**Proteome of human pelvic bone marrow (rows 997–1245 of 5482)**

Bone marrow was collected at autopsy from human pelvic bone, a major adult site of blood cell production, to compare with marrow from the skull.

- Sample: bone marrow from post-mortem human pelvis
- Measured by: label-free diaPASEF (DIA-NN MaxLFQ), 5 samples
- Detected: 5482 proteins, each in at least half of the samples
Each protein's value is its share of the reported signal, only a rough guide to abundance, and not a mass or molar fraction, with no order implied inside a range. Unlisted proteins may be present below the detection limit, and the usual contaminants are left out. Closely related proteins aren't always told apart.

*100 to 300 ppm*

| Gene name | Accession | Protein name |
| --- | --- | --- |
| AASDHPPT | Q9NRN7 | L-aminoadipate-semialdehyde dehydrogenase-phosphopantetheinyl transferase |
| ACSL1 | P33121 | Long-chain-fatty-acid--CoA ligase 1 |
| ACTR1A | P61163 | Alpha-centractin |
| ADH5 | P11766 | Alcohol dehydrogenase class-3 |
| AGRN | O00468 | Agrin |
| AHSG | P02765 | Alpha-2-HS-glycoprotein |
| ALG11 | Q2TAA5 | GDP-Man:Man(3)GlcNAc(2)-PP-Dol alpha-1,2-mannosyltransferase |
| ALPL | P05186 | Alkaline phosphatase, tissue-nonspecific isozyme |
| ANP32A | P39687 | Acidic leucine-rich nuclear phosphoprotein 32 family member A |
| AOAH | P28039 | Acyloxyacyl hydrolase |
| AP1M1 | Q9BXS5 | AP-1 complex subunit mu-1 |
| APOBR | Q0VD83 | Apolipoprotein B receptor |
| APOE | P02649 | Apolipoprotein E |
| ARF5 | P84085 | ADP-ribosylation factor 5 |
| ARG1 | P05089 | Arginase-1 |
| ARGLU1 | Q9NWB6 | Arginine and glutamate-rich protein 1 |
| ARHGDIA | P52565 | Rho GDP-dissociation inhibitor 1 |
| ARHGEF1 | Q92888 | Rho guanine nucleotide exchange factor 1 |
| ARHGEF6 | Q15052 | Rho guanine nucleotide exchange factor 6 |
| ASB6 | Q9NWX5 | Ankyrin repeat and SOCS box protein 6 |
| ASH2L | Q9UBL3 | Set1/Ash2 histone methyltransferase complex subunit ASH2 |
| ASPH | Q12797 | Aspartyl/asparaginyl beta-hydroxylase |
| ATAD1 | Q8NBU5 | Outer mitochondrial transmembrane helix translocase |
| ATL3 | Q6DD88 | Atlastin-3 |
| ATP1A1 | P05023 | Sodium/potassium-transporting ATPase subunit alpha-1 |
| ATP2A3 | Q93084 | Sarcoplasmic/endoplasmic reticulum calcium ATPase 3 |
| ATP5MG | O75964 | ATP synthase F(0) complex subunit g, mitochondrial |
| ATP6AP1 | Q15904 | V-type proton ATPase subunit S1 |
| ATP6V1E1 | P36543 | V-type proton ATPase subunit E 1 |
| BCAP31 | P51572 | B-cell receptor-associated protein 31 |
| BLOC1S5 | Q8TDH9 | Biogenesis of lysosome-related organelles complex 1 subunit 5 |
| BRD10 | Q5HYC2 | Uncharacterized bromodomain-containing protein 10 |
| BRI3BP | Q8WY22 | BRI3-binding protein |
| C11orf68 | Q9H3H3 | UPF0696 protein C11orf68 |
| C5AR1 | P21730 | C5a anaphylatoxin chemotactic receptor 1 |
| CAB39 | Q9Y376 | Calcium-binding protein 39 |
| CAD | P27708 | Multifunctional protein CAD |
| CAPNS1 | P04632 | Calpain small subunit 1 |
| CAPZA1 | P52907 | F-actin-capping protein subunit alpha-1 |
| CBR1 | P16152 | Carbonyl reductase [NADPH] 1 |
| CBR3 | O75828 | Carbonyl reductase [NADPH] 3 |
| CD163 | Q86VB7 | Scavenger receptor cysteine-rich type 1 protein M130 |
| CD5 | P06127 | T-cell surface glycoprotein CD5 |
| CDC42BPA | Q5VT25 | Serine/threonine-protein kinase MRCK alpha |
| CDC5L | Q99459 | Cell division cycle 5-like protein |
| CDK1 | P06493 | Cyclin-dependent kinase 1 |
| CES1 | P23141 | Liver carboxylesterase 1 |
| CFH | P08603 | Complement factor H |
| CHMP6 | Q96FZ7 | Charged multivesicular body protein 6 |
| CLEC3B | P05452 | Tetranectin |
| CNN2 | Q99439 | Calponin-2 |
| COL14A1 | Q05707 | Collagen alpha-1(XIV) chain |
| COLGALT1 | Q8NBJ5 | Procollagen galactosyltransferase 1 |
| COPE | O14579 | Coatomer subunit epsilon |
| COPS2 | P61201 | COP9 signalosome complex subunit 2 |
| COQ6 | Q9Y2Z9 | Ubiquinone biosynthesis monooxygenase COQ6, mitochondrial |
| CP | P00450 | Ceruloplasmin |
| CROCC | Q5TZA2 | Rootletin |
| CRYZ | Q08257 | Quinone oxidoreductase |
| CSDE1 | O75534 | Cold shock domain-containing protein E1 |
| CSE1L | P55060 | Exportin-2 |
| CSTF1 | Q05048 | Cleavage stimulation factor subunit 1 |
| CTSZ | Q9UBR2 | Cathepsin Z |
| DCTN1 | Q14203 | Dynactin subunit 1 |
| DCXR | Q7Z4W1 | L-xylulose reductase |
| DEK | P35659 | Protein DEK |
| DNM1L | O00429 | Dynamin-1-like protein |
| DOCK2 | Q92608 | Dedicator of cytokinesis protein 2 |
| DOCK8 | Q8NF50 | Dedicator of cytokinesis protein 8 |
| DYNC1I2 | Q13409 | Cytoplasmic dynein 1 intermediate chain 2 |
| DYSF | O75923 | Dysferlin |
| ECHS1 | P30084 | Enoyl-CoA hydratase, mitochondrial |
| EEFSEC | P57772 | Selenocysteine-specific elongation factor |
| EHD2 | Q9NZN4 | EH domain-containing protein 2 |
| EIF3L | Q9Y262 | Eukaryotic translation initiation factor 3 subunit L |
| EIF4B | P23588 | Eukaryotic translation initiation factor 4B |
| ELAC2 | Q9BQ52 | Zinc phosphodiesterase ELAC protein 2 |
| ELOC | Q15369 | Elongin-C |
| EML6 | Q6ZMW3 | Echinoderm microtubule-associated protein-like 6 |
| ENTPD1 | P49961 | Ectonucleoside triphosphate diphosphohydrolase 1 |
| EPB41 | P11171 | Protein 4.1 |
| ERAP1 | Q9NZ08 | Endoplasmic reticulum aminopeptidase 1 |
| ETFA | P13804 | Electron transfer flavoprotein subunit alpha, mitochondrial |
| EZR | P15311 | Ezrin |
| F13A1 | P00488 | Coagulation factor XIII A chain |
| FAM162A | Q96A26 | Protein FAM162A |
| FCN1 | O00602 | Ficolin-1 |
| FECH | P22830 | Ferrochelatase, mitochondrial |
| FUCA1 | P04066 | Tissue alpha-L-fucosidase |
| GARS1 | P41250 | Glycine--tRNA ligase |
| GCN1 | Q92616 | Stalled ribosome sensor GCN1 |
| GET3 | O43681 | ATPase GET3 |
| GPD1L | Q8N335 | Glycerol-3-phosphate dehydrogenase 1-like protein |
| GSTK1 | Q9Y2Q3 | Glutathione S-transferase kappa 1 |
| GYS1 | P13807 | Glycogen [starch] synthase, muscle |
| HEBP1 | Q9NRV9 | Heme-binding protein 1 |
| HERC1 | Q15751 | Probable E3 ubiquitin-protein ligase HERC1 |
| HEXA | P06865 | Beta-hexosaminidase subunit alpha |
| HEXB | P07686 | Beta-hexosaminidase subunit beta |
| HLA-A | P04439 | HLA class I histocompatibility antigen, A alpha chain |
| HMGB3 | O15347 | High mobility group protein B3 |
| HSD17B10 | Q99714 | 3-hydroxyacyl-CoA dehydrogenase type-2 |
| HUWE1 | Q7Z6Z7 | E3 ubiquitin-protein ligase HUWE1 |
| IFI16 | Q16666 | Gamma-interferon-inducible protein 16 |
| IGHG4 | P01861 | Immunoglobulin heavy constant gamma 4 |
| IGKV3-20 | P01619 | Immunoglobulin kappa variable 3-20 |
| ILF2 | Q12905 | Interleukin enhancer-binding factor 2 |
| INA | Q16352 | Alpha-internexin |
| INPP5D | Q92835 | Phosphatidylinositol 3,4,5-trisphosphate 5-phosphatase 1 |
| IRF2BP1 | Q8IU81 | Interferon regulatory factor 2-binding protein 1 |
| ISG15 | P05161 | Ubiquitin-like protein ISG15 |
| ITIH1 | P19827 | Inter-alpha-trypsin inhibitor heavy chain H1 |
| ITPA | Q9BY32 | Inosine triphosphate pyrophosphatase |
| IVD | P26440 | Isovaleryl-CoA dehydrogenase, mitochondrial |
| KARS1 | Q15046 | Lysine--tRNA ligase |
| KIF5B | P33176 | Kinesin-1 heavy chain |
| KRAS | P01116 | GTPase KRas |
| LIPA | P38571 | Lysosomal acid lipase/cholesteryl ester hydrolase |
| LSM7 | Q9UK45 | U6 snRNA-associated Sm-like protein LSm7 |
| LUC7L/LUC7L2 | Q9NQ29 | Putative RNA-binding protein Luc7-like 1 |
| MACROH2A2 | Q9P0M6 | Core histone macro-H2A.2 |
| MAP4K5 | Q9Y4K4 | Mitogen-activated protein kinase kinase kinase kinase 5 |
| MBLAC2 | Q68D91 | Acyl-coenzyme A thioesterase MBLAC2 |
| MCMBP | Q9BTE3 | Mini-chromosome maintenance complex-binding protein |
| MDH1 | P40925 | Malate dehydrogenase, cytoplasmic |
| MDH2 | P40926 | Malate dehydrogenase, mitochondrial |
| MGLL | Q99685 | Monoglyceride lipase |
| MIB1 | Q86YT6 | E3 ubiquitin-protein ligase MIB1 |
| MIER1 | Q8N108 | Mesoderm induction early response protein 1 |
| MLEC | Q14165 | Malectin |
| MTA2 | O94776 | Metastasis-associated protein MTA2 |
| MYO18A | Q92614 | Unconventional myosin-XVIIIa |
| MZB1 | Q8WU39 | Marginal zone B- and B1-cell-specific protein |
| NAGK | Q9UJ70 | N-acetyl-D-glucosamine kinase |
| NANS | Q9NR45 | N-acetylneuraminate-9-phosphate synthase |
| NAP1L4 | Q99733 | Nucleosome assembly protein 1-like 4 |
| NAPRT | Q6XQN6 | Nicotinate phosphoribosyltransferase |
| NCF4 | Q15080 | Neutrophil cytosol factor 4 |
| NDUFA6 | P56556 | NADH dehydrogenase [ubiquinone] 1 alpha subcomplex subunit 6 |
| NDUFA9 | Q16795 | NADH dehydrogenase [ubiquinone] 1 alpha subcomplex subunit 9, mitochondrial |
| NDUFAB1 | O14561 | Acyl carrier protein, mitochondrial |
| NDUFS1 | P28331 | NADH-ubiquinone oxidoreductase 75 kDa subunit, mitochondrial |
| NDUFS3 | O75489 | NADH dehydrogenase [ubiquinone] iron-sulfur protein 3, mitochondrial |
| NDUFV1 | P49821 | NADH dehydrogenase [ubiquinone] flavoprotein 1, mitochondrial |
| NDUFV2 | P19404 | NADH dehydrogenase [ubiquinone] flavoprotein 2, mitochondrial |
| NECAB1 | Q8N987 | N-terminal EF-hand calcium-binding protein 1 |
| NNT | Q13423 | NAD(P) transhydrogenase, mitochondrial |
| NT5C2 | P49902 | Cytosolic purine 5'-nucleotidase |
| NUMA1 | Q14980 | Nuclear mitotic apparatus protein 1 |
| NUP210 | Q8TEM1 | Nuclear pore membrane glycoprotein 210 |
| NUP214 | P35658 | Nuclear pore complex protein Nup214 |
| OGT | O15294 | UDP-N-acetylglucosamine--peptide N-acetylglucosaminyltransferase 110 kDa subunit |
| PARP10 | Q53GL7 | Protein mono-ADP-ribosyltransferase PARP10 |
| PCBD1 | P61457 | Pterin-4-alpha-carbinolamine dehydratase |
| PCMT1 | P22061 | Protein-L-isoaspartate(D-aspartate) O-methyltransferase |
| PCYOX1 | Q9UHG3 | Prenylcysteine oxidase 1 |
| PDIA5 | Q14554 | Protein disulfide-isomerase A5 |
| PDXK | O00764 | Pyridoxal kinase |
| PGAM1 | P18669 | Phosphoglycerate mutase 1 |
| PGM1 | P36871 | Phosphoglucomutase-1 |
| PGRMC2 | O15173 | Membrane-associated progesterone receptor component 2 |
| PHF5A | Q7RTV0 | PHD finger-like domain-containing protein 5A |
| PHGDH | O43175 | D-3-phosphoglycerate dehydrogenase |
| PIP4K2A | P48426 | Phosphatidylinositol 5-phosphate 4-kinase type-2 alpha |
| PLCD1 | P51178 | 1-phosphatidylinositol 4,5-bisphosphate phosphodiesterase delta-1 |
| PLIN1 | O60240 | Perilipin-1 |
| PLOD3 | O60568 | Multifunctional procollagen lysine hydroxylase and glycosyltransferase LH3 |
| PPA1 | Q15181 | Inorganic pyrophosphatase |
| PPHLN1 | Q8NEY8 | Periphilin-1 |
| PPP2CB/PPP2CA | P62714 | Serine/threonine-protein phosphatase 2A catalytic subunit beta isoform |
| PPP2R1A | P30153 | Serine/threonine-protein phosphatase 2A 65 kDa regulatory subunit A alpha isoform |
| PRKAR1A | P10644 | cAMP-dependent protein kinase type I-alpha regulatory subunit |
| PRKD1 | Q15139 | Serine/threonine-protein kinase D1 |
| PRPF8 | Q6P2Q9 | Pre-mRNA-processing-splicing factor 8 |
| PSMA2 | P25787 | Proteasome subunit alpha type-2 |
| PSMA5 | P28066 | Proteasome subunit alpha type-5 |
| PSTPIP2 | Q9H939 | Proline-serine-threonine phosphatase-interacting protein 2 |
| PTPRC | P08575 | Receptor-type tyrosine-protein phosphatase C |
| PTX3 | P26022 | Pentraxin-related protein PTX3 |
| PWP1 | Q13610 | Periodic tryptophan protein 1 homolog |
| PYCARD | Q9ULZ3 | Apoptosis-associated speck-like protein containing a CARD |
| RAP2B | P61225 | Ras-related protein Rap-2b |
| RBM14 | Q96PK6 | RNA-binding protein 14 |
| RBM25 | P49756 | RNA-binding protein 25 |
| RBM3 | P98179 | RNA-binding protein 3 |
| RBM4 | Q9BWF3 | RNA-binding protein 4 |
| RCC1 | P18754 | Regulator of chromosome condensation |
| RCSD1 | Q6JBY9 | CapZ-interacting protein |
| RELA | Q04206 | Transcription factor p65 |
| RHCE/RHD | P18577 | Blood group Rh(CE) polypeptide |
| RHOG | P84095 | Rho-related GTP-binding protein RhoG |
| RO60 | P10155 | RNA-binding protein RO60 |
| RPIA | P49247 | Ribose-5-phosphate isomerase |
| RPS21 | P63220 | Small ribosomal subunit protein eS21 |
| RPS24 | P62847 | Small ribosomal subunit protein eS24 |
| RRAS | P10301 | Ras-related protein R-Ras |
| RRM1 | P23921 | Ribonucleoside-diphosphate reductase large subunit |
| RSBN1L | Q6PCB5 | Lysine-specific demethylase RSBN1L |
| RTCB | Q9Y3I0 | RNA-splicing ligase RtcB homolog |
| S100A10 | P60903 | Protein S100-A10 |
| SAE1 | Q9UBE0 | SUMO-activating enzyme subunit 1 |
| SAR1B | Q9Y6B6 | Small COPII coat GTPase SAR1B |
| SEC23B | Q15437 | Protein transport protein Sec23B |
| SELENOF | O60613 | Selenoprotein F |
| SEPTIN7 | Q16181 | Septin-7 |
| SERBP1 | Q8NC51 | SERPINE1 mRNA-binding protein 1 |
| SERPIND1 | P05546 | Heparin cofactor 2 |
| SF3B1 | O75533 | Splicing factor 3B subunit 1 |
| SF3B3 | Q15393 | Splicing factor 3B subunit 3 |
| SGSH | P51688 | N-sulphoglucosamine sulphohydrolase |
| SH3GLB2 | Q9NR46 | Endophilin-B2 |
| SLC25A24 | Q6NUK1 | Mitochondrial adenyl nucleotide antiporter SLC25A24 |
| SMC3 | Q9UQE7 | Structural maintenance of chromosomes protein 3 |
| SMU1 | Q2TAY7 | WD40 repeat-containing protein SMU1 |
| SP110 | Q9HB58 | Sp110 nuclear body protein |
| SPTLC1 | O15269 | Serine palmitoyltransferase 1 |
| SRPRA | P08240 | Signal recognition particle receptor subunit alpha |
| SRSF6 | Q13247 | Serine/arginine-rich splicing factor 6 |
| SSR1 | P43307 | Translocon-associated protein subunit alpha |
| STAG2 | Q8N3U4 | Cohesin subunit SA-2 |
| STUB1 | Q9UNE7 | E3 ubiquitin-protein ligase CHIP |
| STXBP2 | Q15833 | Syntaxin-binding protein 2 |
| SUB1 | P53999 | Activated RNA polymerase II transcriptional coactivator p15 |
| SUCLA2 | Q9P2R7 | Succinate--CoA ligase [ADP-forming] subunit beta, mitochondrial |
| SUN2 | Q9UH99 | SUN domain-containing protein 2 |
| SYK | P43405 | Tyrosine-protein kinase SYK |
| SYNE3 | Q6ZMZ3 | Nesprin-3 |
| TAF15 | Q92804 | TATA-binding protein-associated factor 2N |
| TARS1 | P26639 | Threonine--tRNA ligase 1, cytoplasmic |
| TCIRG1 | Q13488 | V-type proton ATPase 116 kDa subunit a 3 |
| THYN1 | Q9P016 | Thymocyte nuclear protein 1 |
| TIMM44 | O43615 | Mitochondrial import inner membrane translocase subunit TIM44 |
| TMEM11 | P17152 | Transmembrane protein 11, mitochondrial |
| TOP1 | P11387 | DNA topoisomerase 1 |
| TPM1 | P09493 | Tropomyosin alpha-1 chain |
| TPSB2/TPSAB1 | P20231 | Tryptase beta-2 |
| TRAPPC1 | Q9Y5R8 | Trafficking protein particle complex subunit 1 |
| TRAPPC3 | O43617 | Trafficking protein particle complex subunit 3 |
| TRIM28 | Q13263 | Transcription intermediary factor 1-beta |
| TUBB3 | Q13509 | Tubulin beta-3 chain |
| UBA1 | P22314 | Ubiquitin-like modifier-activating enzyme 1 |
| UBA5 | Q9GZZ9 | Ubiquitin-like modifier-activating enzyme 5 |
| UNC13D | Q70J99 | Protein unc-13 homolog D |
| VKORC1L1 | Q8N0U8 | Vitamin K epoxide reductase complex subunit 1-like protein 1 |
| VPS13C | Q709C8 | Intermembrane lipid transfer protein VPS13C |
| WDR76 | Q9H967 | WD repeat-containing protein 76 |
| YKT6 | O15498 | Synaptobrevin homolog YKT6 |
| ZDBF2 | Q9HCK1 | DBF4-type zinc finger-containing protein 2 |
| ZFAND1 | Q8TCF1 | AN1-type zinc finger protein 1 |